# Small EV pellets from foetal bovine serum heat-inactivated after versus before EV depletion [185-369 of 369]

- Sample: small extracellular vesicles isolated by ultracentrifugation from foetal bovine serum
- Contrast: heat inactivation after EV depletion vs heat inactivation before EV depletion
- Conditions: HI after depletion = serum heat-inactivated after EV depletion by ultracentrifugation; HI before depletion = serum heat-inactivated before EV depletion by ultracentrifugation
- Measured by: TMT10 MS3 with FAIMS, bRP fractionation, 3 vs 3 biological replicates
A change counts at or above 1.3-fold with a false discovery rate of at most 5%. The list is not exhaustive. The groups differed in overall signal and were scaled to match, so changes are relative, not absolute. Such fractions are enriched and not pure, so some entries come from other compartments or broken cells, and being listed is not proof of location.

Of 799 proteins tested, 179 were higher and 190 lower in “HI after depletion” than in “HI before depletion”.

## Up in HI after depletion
PDIA3 (Protein disulfide-isomerase A3): 2.1-fold, 3/3 agree, q=0.02; GDI2 (Rab GDP dissociation inhibitor beta): 2.1-fold, 3/3 agree, q=0.03; MICAL1 ([F-actin]-monooxygenase MICAL1): 2.1-fold, 3/3 agree, q=0.02; ILK (Scaffold protein ILK): 2-fold, 3/3 agree, q=0.02; GSTA1 (Glutathione S-transferase A1): 2-fold, 3/3 agree, q=0.04; AIMP2 (Aminoacyl tRNA synthase complex-interacting multifunctional protein 2): 2-fold, 3/3 agree, q=0.03; RAN (GTP-binding nuclear protein Ran): 2-fold, 3/3 agree, q=0.04; RBP1 (Retinol-binding protein 1): 2-fold, 3/3 agree, q=0.04; VPS35 (Vacuolar protein sorting-associated protein 35): 2-fold, 3/3 agree, q=0.02; GALM (Galactose mutarotase): 2-fold, 3/3 agree, q=0.02; PGM1 (Phosphoglucomutase-1): 2-fold, 3/3 agree, q=0.03; HSPA8 (Heat shock cognate 71 kDa protein): 2-fold, 3/3 agree, q=0.02; CORO7 (Coronin-7): 2-fold, 3/3 agree, q=0.04; USO1 (General vesicular transport factor p115): 2-fold, 3/3 agree, q=0.04; CBR1 (Carbonyl reductase [NADPH] 1): 2-fold, 3/3 agree, q=0.03; THOP1 (Thimet oligopeptidase): 2-fold, 3/3 agree, q=0.03; DCXR (L-xylulose reductase): 2-fold, 3/3 agree, q=0.05; PKN1 (Serine/threonine-protein kinase N1): 2-fold, 3/3 agree, q=0.03; OGN (Mimecan): 2-fold, 3/3 agree, q=0.04; F7 (Coagulation factor VII): 2-fold, 3/3 agree, q=0.03; PSMD11 (26S proteasome non-ATPase regulatory subunit 11): 2-fold, 3/3 agree, q=0.03; CAP1 (Adenylyl cyclase-associated protein 1): 2-fold, 3/3 agree, q=0.03; NAT1 (Arylamine N-acetyltransferase 1): 2-fold, 3/3 agree, q=0.02; ATP6V1A (V-type proton ATPase catalytic subunit A): 1.9-fold, 3/3 agree, q=0.02; GAMT (Guanidinoacetate N-methyltransferase): 1.9-fold, 3/3 agree, q=0.02.
EIF4A1 (Eukaryotic initiation factor 4A-I): 1.9-fold, 3/3 agree, q=0.03; PRKACB (cAMP-dependent protein kinase catalytic subunit beta): 1.9-fold, 3/3 agree, q=0.02; LYPLA1 (Acyl-protein thioesterase 1): 1.9-fold, 3/3 agree, q=0.03; PYCR3 (Pyrroline-5-carboxylate reductase 3): 1.9-fold, 3/3 agree, q=0.04; CKB (Creatine kinase B-type): 1.9-fold, 3/3 agree, q=0.02; SNX27 (Sorting nexin-27): 1.9-fold, 3/3 agree, q=0.03; QNG1 (Queuosine 5'-phosphate N-glycosylase/hydrolase): 1.9-fold, 3/3 agree, q=0.04; ESD (S-formylglutathione hydrolase): 1.9-fold, 3/3 agree, q=0.03; PFN1 (Profilin-1): 1.9-fold, 3/3 agree, q=0.04; RNF126 (E3 ubiquitin-protein ligase RNF126): 1.9-fold, 3/3 agree, q=0.04; P05980 (Prostaglandin F synthase 1): 1.9-fold, 3/3 agree, q=0.04; EEF1D (Elongation factor 1-delta): 1.9-fold, 3/3 agree, q=0.04; PPP2CA (Serine/threonine-protein phosphatase 2A catalytic subunit alpha isoform): 1.9-fold, 3/3 agree, q=0.03; GART (Trifunctional purine biosynthetic protein adenosine-3): 1.8-fold, 3/3 agree, q=0.05; AMDHD1 (Probable imidazolonepropionase): 1.8-fold, 3/3 agree, q=0.04; GET3 (ATPase GET3): 1.8-fold, 3/3 agree, q=0.02; VPS25 (Vacuolar protein-sorting-associated protein 25): 1.8-fold, 3/3 agree, q=0.02; CRABP1 (Cellular retinoic acid-binding protein 1): 1.8-fold, 3/3 agree, q=0.03; GUK1 (Guanylate kinase): 1.8-fold, 3/3 agree, q=0.04; APRT (Adenine phosphoribosyltransferase): 1.8-fold, 3/3 agree, q=0.04; ENOPH1 (Enolase-phosphatase E1): 1.7-fold, 3/3 agree, q=0.05; CCT2 (T-complex protein 1 subunit beta): 1.7-fold, 3/3 agree, q=0.02; VAC14 (Protein VAC14 homolog): 1.7-fold, 3/3 agree, q=0.04; GSTA4 (Glutathione S-transferase A4): 1.7-fold, 3/3 agree, q=0.03; CSK (Tyrosine-protein kinase CSK): 1.7-fold, 3/3 agree, q=0.03.
PDXK (Pyridoxal kinase): 1.7-fold, 3/3 agree, q=0.04; HARS1 (Histidine--tRNA ligase, cytoplasmic): 1.7-fold, 3/3 agree, q=0.02; TUBB5 (Tubulin beta-5 chain): 1.7-fold, 3/3 agree, q=0.03; NARS (Asparagine--tRNA ligase, cytoplasmic): 1.7-fold, 3/3 agree, q=0.02; SEC14L2 (SEC14-like protein 2): 1.7-fold, 3/3 agree, q=0.02; SEPTIN2 (Septin-2): 1.7-fold, 3/3 agree, q=0.03; DIPK2B (Divergent protein kinase domain 2B): 1.7-fold, 3/3 agree, q=0.03; COPB2 (Coatomer subunit beta'): 1.7-fold, 3/3 agree, q=0.04; GPX1 (Glutathione peroxidase 1): 1.7-fold, 3/3 agree, q=0.03; PPIC (Peptidyl-prolyl cis-trans isomerase C): 1.6-fold, 3/3 agree, q=0.04; DARS1 (Aspartate--tRNA ligase, cytoplasmic): 1.6-fold, 3/3 agree, q=0.04; CLIC1 (Chloride intracellular channel protein 1): 1.6-fold, 3/3 agree, q=0.05; SGTA (Small glutamine-rich tetratricopeptide repeat-containing protein alpha): 1.6-fold, 3/3 agree, q=0.05; BPGM (Bisphosphoglycerate mutase): 1.6-fold, 3/3 agree, q=0.03; UGDH (UDP-glucose 6-dehydrogenase): 1.6-fold, 3/3 agree, q=0.03; DNM1L (Dynamin-1-like protein): 1.6-fold, 3/3 agree, q=0.02; CTPS2 (CTP synthase 2): 1.6-fold, 3/3 agree, q=0.05; SARS1 (Serine--tRNA ligase, cytoplasmic): 1.6-fold, 3/3 agree, q=0.05; GUCY1B1 (Guanylate cyclase soluble subunit beta-1): 1.6-fold, 3/3 agree, q=0.04; PCMT1 (Protein-L-isoaspartate(D-aspartate) O-methyltransferase): 1.6-fold, 3/3 agree, q=0.04; PRKG1 (cGMP-dependent protein kinase 1): 1.6-fold, 3/3 agree, q=0.04; PPP2R1A (Serine/threonine-protein phosphatase 2A 65 kDa regulatory subunit A alpha isoform): 1.6-fold, 3/3 agree, q=0.05; PMM2 (Phosphomannomutase 2): 1.5-fold, 3/3 agree, q=0.04; MMS19 (MMS19 nucleotide excision repair protein homolog): 1.5-fold, 3/3 agree, q=0.04; CAND1 (Cullin-associated NEDD8-dissociated protein 1): 1.5-fold, 3/3 agree, q=0.04.
XYLB (Xylulose kinase): 1.5-fold, 3/3 agree, q=0.04; EIF2S1 (Eukaryotic translation initiation factor 2 subunit 1): 1.5-fold, 3/3 agree, q=0.04; CCT7 (T-complex protein 1 subunit eta): 1.5-fold, 3/3 agree, q=0.04; MANBA (Beta-mannosidase): 1.5-fold, 3/3 agree, q=0.04; ECM2 (Extracellular matrix protein 2): 1.5-fold, 3/3 agree, q=0.05; SEPTIN7 (Septin-7): 1.5-fold, 3/3 agree, q=0.05; CERT1 (Ceramide transfer protein): 1.5-fold, 3/3 agree, q=0.05; PGAM1 (Phosphoglycerate mutase 1): 1.4-fold, 3/3 agree, q=0.04; GDI1 (Rab GDP dissociation inhibitor alpha): 1.4-fold, 3/3 agree, q=0.05; COPA (Coatomer subunit alpha): 1.4-fold, 3/3 agree, q=0.04; EIF6 (Eukaryotic translation initiation factor 6): 1.4-fold, 3/3 agree, q=0.04; TUBA1C (Tubulin alpha-1C chain): 1.4-fold, 3/3 agree, q=0.04.

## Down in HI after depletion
AOC3 (Amine oxidase [copper-containing] 3): 2.6-fold, 3/3 agree, q=0.02; CDH1 (Cadherin-1): 2.6-fold, 3/3 agree, q=0.04; BTD (Biotinidase): 2.5-fold, 3/3 agree, q=0.02; COPE (Coatomer subunit epsilon): 2.5-fold, 3/3 agree, q=0.02; TGFB1 (Transforming growth factor beta-1 proprotein): 2.5-fold, 3/3 agree, q=0.04; C1QB (Complement C1q subcomponent subunit B): 2.5-fold, 3/3 agree, q=0.02; APOA1 (Apolipoprotein A-I): 2.5-fold, 3/3 agree, q=0.04; SERPINC1 (Antithrombin-III): 2.5-fold, 3/3 agree, q=0.04; RDX (Radixin): 2.5-fold, 3/3 agree, q=0.03; CDH6 (Cadherin-6): 2.5-fold, 3/3 agree, q=0.03; SELENOP (Selenoprotein P): 2.4-fold, 3/3 agree, q=0.03; FBN1 (Fibrillin-1): 2.4-fold, 3/3 agree, q=0.02; PSMB4 (Proteasome subunit beta type-4): 2.4-fold, 3/3 agree, q=0.02; NCAM1 (Neural cell adhesion molecule 1): 2.4-fold, 3/3 agree, q=0.04; PRDX2 (Peroxiredoxin-2): 2.4-fold, 3/3 agree, q=0.02; TGFBI (Transforming growth factor-beta-induced protein ig-h3): 2.3-fold, 3/3 agree, q=0.02; IGF2R (Cation-independent mannose-6-phosphate receptor): 2.3-fold, 3/3 agree, q=0.02; DAG1 (Dystroglycan 1): 2.3-fold, 3/3 agree, q=0.05; FSTL1 (Follistatin-related protein 1): 2.3-fold, 3/3 agree, q=0.02; BCHE (Cholinesterase): 2.3-fold, 3/3 agree, q=0.02; DDAH1 (N(G),N(G)-dimethylarginine dimethylaminohydrolase 1): 2.3-fold, 3/3 agree, q=0.02; VCP (Transitional endoplasmic reticulum ATPase): 2.3-fold, 3/3 agree, q=0.03; CATHL4 (Cathelicidin-4): 2.2-fold, 3/3 agree, q=0.04; DSC2 (Desmocollin-2): 2.2-fold, 3/3 agree, q=0.03; MBL (Mannose-binding protein C): 2.2-fold, 3/3 agree, q=0.02; URAD (2-oxo-4-hydroxy-4-carboxy-5-ureidoimidazoline decarboxylase): 2.2-fold, 3/3 agree, q=0.04; LGALS3BP (Galectin-3-binding protein): 2.2-fold, 3/3 agree, q=0.03; AMH (Muellerian-inhibiting factor): 2.2-fold, 3/3 agree, q=0.02.
ARG1 (Arginase-1): 2.1-fold, 3/3 agree, q=0.02; P13752 (BOLA class I histocompatibility antigen, alpha chain BL3-6): 2.1-fold, 3/3 agree, q=0.05; BAX (Apoptosis regulator BAX): 2.1-fold, 3/3 agree, q=0.03; C4 (Complement C4): 2.1-fold, 3/3 agree, q=0.02; C1QA (Complement C1q subcomponent subunit A): 2.1-fold, 3/3 agree, q=0.03; ITIH1 (Inter-alpha-trypsin inhibitor heavy chain H1): 2.1-fold, 3/3 agree, q=0.02; HAGH (Hydroxyacylglutathione hydrolase, mitochondrial): 2.1-fold, 3/3 agree, q=0.02; CAB39 (Calcium-binding protein 39): 2.1-fold, 3/3 agree, q=0.05; MTHFR (Methylenetetrahydrofolate reductase (NADPH)): 2.1-fold, 3/3 agree, q=0.03; CFH (Complement factor H): 2.1-fold, 3/3 agree, q=0.02; AMBP (Protein AMBP): 2.1-fold, 3/3 agree, q=0.03; EIF3H (Eukaryotic translation initiation factor 3 subunit H): 2.1-fold, 3/3 agree, q=0.03; MAT2B (Methionine adenosyltransferase 2 subunit beta): 2-fold, 3/3 agree, q=0.04; ST14 (Suppressor of tumorigenicity 14 protein homolog): 2-fold, 3/3 agree, q=0.02; MST1 (Hepatocyte growth factor-like protein): 2-fold, 3/3 agree, q=0.02; IGFBP6 (Insulin-like growth factor-binding protein 6): 2-fold, 3/3 agree, q=0.02; PSMA6 (Proteasome subunit alpha type-6): 2-fold, 3/3 agree, q=0.05; C4BPA (C4b-binding protein alpha chain): 2-fold, 3/3 agree, q=0.02; NME2 (Nucleoside diphosphate kinase B): 1.9-fold, 3/3 agree, q=0.02; FAH (Fumarylacetoacetase): 1.9-fold, 3/3 agree, q=0.02; PGP (Glycerol-3-phosphate phosphatase): 1.9-fold, 3/3 agree, q=0.02; HRG (Histidine-rich glycoprotein): 1.9-fold, 3/3 agree, q=0.03; PAM (Peptidyl-glycine alpha-amidating monooxygenase): 1.9-fold, 3/3 agree, q=0.05; ENPP2 (Autotaxin): 1.9-fold, 3/3 agree, q=0.02; ALPL (Alkaline phosphatase, tissue-nonspecific isozyme): 1.9-fold, 3/3 agree, q=0.04; BPIFB1 (BPI fold-containing family B member 1): 1.9-fold, 3/3 agree, q=0.02; CAPN2 (Calpain-2 catalytic subunit): 1.9-fold, 3/3 agree, q=0.05; UBE2L3 (Ubiquitin-conjugating enzyme E2 L3): 1.9-fold, 3/3 agree, q=0.03.
PGLYRP1 (Peptidoglycan recognition protein 1): 1.8-fold, 3/3 agree, q=0.02; SERPINA7 (Thyroxine-binding globulin): 1.8-fold, 3/3 agree, q=0.03; PRDX1 (Peroxiredoxin-1): 1.8-fold, 3/3 agree, q=0.02; GNPTG (N-acetylglucosamine-1-phosphotransferase subunit gamma): 1.8-fold, 3/3 agree, q=0.03; F11 (Coagulation factor XI): 1.8-fold, 3/3 agree, q=0.02; ISYNA1 (Inositol-3-phosphate synthase 1): 1.8-fold, 3/3 agree, q=0.04; ENPEP (Glutamyl aminopeptidase): 1.8-fold, 3/3 agree, q=0.02; RAB5A (Ras-related protein Rab-5A): 1.7-fold, 3/3 agree, q=0.03; APOD (Apolipoprotein D): 1.7-fold, 3/3 agree, q=0.05; ITIH5 (Inter-alpha-trypsin inhibitor heavy chain H5): 1.7-fold, 3/3 agree, q=0.03; ABHD14B (Putative protein-lysine deacylase ABHD14B): 1.7-fold, 3/3 agree, q=0.03; CTSC (Dipeptidyl peptidase 1): 1.7-fold, 3/3 agree, q=0.03; PFDN5 (Prefoldin subunit 5): 1.7-fold, 3/3 agree, q=0.02; THBS4 (Thrombospondin-4): 1.7-fold, 3/3 agree, q=0.02; NRXN1 (Neurexin-1): 1.7-fold, 3/3 agree, q=0.02; CTH (Cystathionine gamma-lyase): 1.7-fold, 3/3 agree, q=0.02; ACE2 (Angiotensin-converting enzyme 2): 1.7-fold, 3/3 agree, q=0.04; AP2B1 (AP-2 complex subunit beta): 1.7-fold, 3/3 agree, q=0.04; CPPED1 (Serine/threonine-protein phosphatase CPPED1): 1.7-fold, 3/3 agree, q=0.03; ACTN1 (Alpha-actinin-1): 1.7-fold, 3/3 agree, q=0.02; AHSP (Alpha-hemoglobin-stabilizing protein): 1.7-fold, 3/3 agree, q=0.05; LIPC (Hepatic triacylglycerol lipase): 1.7-fold, 3/3 agree, q=0.03; DDB1 (DNA damage-binding protein 1): 1.7-fold, 3/3 agree, q=0.03; RAP1GDS1 (Rap1 GTPase-GDP dissociation stimulator 1): 1.7-fold, 3/3 agree, q=0.04; ITIH4 (Inter-alpha-trypsin inhibitor heavy chain H4): 1.6-fold, 3/3 agree, q=0.02; TKT (Transketolase): 1.6-fold, 3/3 agree, q=0.03; ARPC5 (Actin-related protein 2/3 complex subunit 5): 1.6-fold, 3/3 agree, q=0.03; SERPINA5 (Plasma serine protease inhibitor): 1.6-fold, 3/3 agree, q=0.05.
PCDH18 (Protocadherin-18): 1.6-fold, 3/3 agree, q=0.03; PSME1 (Proteasome activator complex subunit 1): 1.6-fold, 3/3 agree, q=0.03; ADGRE5 (Adhesion G protein-coupled receptor E5): 1.6-fold, 3/3 agree, q=0.03; CTSD (Cathepsin D): 1.6-fold, 3/3 agree, q=0.05; LASP1 (LIM and SH3 domain protein 1): 1.6-fold, 3/3 agree, q=0.03; COMP (Cartilage oligomeric matrix protein): 1.5-fold, 3/3 agree, q=0.03; KLKB1 (Plasma kallikrein): 1.5-fold, 3/3 agree, q=0.03; DMKN (Dermokine): 1.5-fold, 3/3 agree, q=0.05; GPLD1 (Phosphatidylinositol-glycan-specific phospholipase D): 1.5-fold, 3/3 agree, q=0.04; CATHL1 (Cathelicidin-1): 1.5-fold, 3/3 agree, q=0.03; PTPA (Serine/threonine-protein phosphatase 2A activator): 1.5-fold, 3/3 agree, q=0.04; DCN (Decorin): 1.5-fold, 3/3 agree, q=0.04; GGH (Gamma-glutamyl hydrolase): 1.5-fold, 3/3 agree, q=0.04; ACTN4 (Alpha-actinin-4): 1.4-fold, 3/3 agree, q=0.04.